# PS 18:0_18:2

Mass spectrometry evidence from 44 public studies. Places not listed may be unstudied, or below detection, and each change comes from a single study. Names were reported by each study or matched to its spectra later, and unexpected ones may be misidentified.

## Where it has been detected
• liver (Mus musculus) — 4 studies
• ear skin (Mus musculus) — 2 studies
• CD8+ T cells (Mus musculus) — 2 studies
• cerebrum (Mus musculus) — 2 studies
• shoot (Arabidopsis thaliana) — 1 study
• skeletal muscle (Bos taurus) — 1 study
• skeletal muscle (Danio rerio) — 1 study
• fruit (Fragaria x ananassa) — 1 study
• whole body (Haemonchus contortus) — 1 study
• tongue (Homo sapiens) — 1 study
• liver (Homo sapiens) — 1 study
• subcutaneous adipose tissue (Homo sapiens) — 1 study
• visceral adipose tissue (Homo sapiens) — 1 study
• hippocampus (Homo sapiens) — 1 study
• HCT116 spheroids (Homo sapiens) — 1 study
• HT-29 spheroids (Homo sapiens) — 1 study
• aortic valve (Homo sapiens) — 1 study
• U2OS cells (Homo sapiens) — 1 study
• MIA PaCa-2 cells (Homo sapiens) — 1 study
• PANC-1 cells (Homo sapiens) — 1 study
• blood (Homo sapiens) — 1 study
• Hep3B cells (Homo sapiens) — 1 study
• RCC4 cells (Homo sapiens) — 1 study
• white adipose tissue (Homo sapiens) — 1 study
• blood serum (Macaca fascicularis) — 1 study
• hepatic portal vein serum (Macaca fascicularis) — 1 study
• adrenal gland (Mus musculus) — 1 study
• brown adipose tissue (Mus musculus) — 1 study
• kidney (Mus musculus) — 1 study
• skeletal muscle (Mus musculus) — 1 study
• small intestine (Mus musculus) — 1 study
• white adipose tissue (Mus musculus) — 1 study
• retina (Mus musculus) — 1 study
• spleen B cells (Mus musculus) — 1 study
• lung airways (Mus musculus) — 1 study
• cultured kidney cells (Mus musculus) — 1 study
• heart (Mus musculus) — 1 study
• lung (Mus musculus) — 1 study
• lung (Mus musculus with Mycobacterium tuberculosis) — 1 study
• adipose tissue (Mus musculus) — 1 study
• colon mucosa (Mus musculus) — 1 study
• inguinal adipose tissue (Mus musculus) — 1 study
• perigonadal adipose tissue (Mus musculus) — 1 study
• proximal small intestine contents (Mus musculus) — 1 study
• mid small intestine contents (Mus musculus) — 1 study
• distal small intestine contents (Mus musculus) — 1 study
• bone marrow myeloid cells (Mus musculus) — 1 study
• liver tumor (Mus musculus) — 1 study
• gastrocnemius muscle (Mus musculus) — 1 study
• spinal cord (Mus musculus) — 1 study
• bone marrow-derived macrophages (Mus musculus) — 1 study
• spleen (Myotis lucifugus) — 1 study
• spleen (Myotis lucifugus with Pseudogymnoascus destructans) — 1 study
• white adipose tissue (Myotis lucifugus) — 1 study
• leaf (Ocimum basilicum) — 1 study
• right ventricle (Rattus norvegicus) — 1 study
• gastrocnemius muscle (Rattus norvegicus) — 1 study
• heart (Rattus norvegicus) — 1 study
• kidney (Rattus norvegicus) — 1 study
• lung (Rattus norvegicus) — 1 study
• liver (Rattus norvegicus) — 1 study
• brown adipose tissue (Rattus norvegicus) — 1 study
• white adipose tissue (Rattus norvegicus) — 1 study

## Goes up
• bone marrow-derived macrophages from mice | LPS plus IFNγ vs untreated | 1.6x (n=4)
• activated splenic naive CD8+ T cells from male C57BL/6J mice, cultured with anti-CD3, anti-CD28 and IL-2 for 24 h | G6pd knockout vs G6pd control | 3x (n=3)
• luminal contents of the colon of C57BL/6 mice | amoxicillin vs vehicle | 2.5x (n=5)
• kidney of 8-10 week old male C57BL/6J mice | Fads2 knockout vs wild type | 2.5x (n=3)
• liver of 8-10 week old male C57BL/6J mice | Fads2 knockout vs wild type | 2.4x (n=3)
• lung of adult female BALB/c mice | 12 weeks after Mycobacterium tuberculosis infection vs uninfected | 1.9x (n=5)
• microdissected lung airways of adult male BALB/c mice | house dust mite sensitization vs saline, filtered air | 1.5x (n=8)
• skeletal muscle of 8-10 week old male C57BL/6J mice | Fads2 knockout vs wild type | 1.8x (n=3)

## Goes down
• blood plasma of adults | non-small cell lung cancer without EGFR mutation vs healthy | 1.7x (n=10)
• liver of adult male mice | chronic 10% CCl4 vs olive oil control | 1.9x (n=6)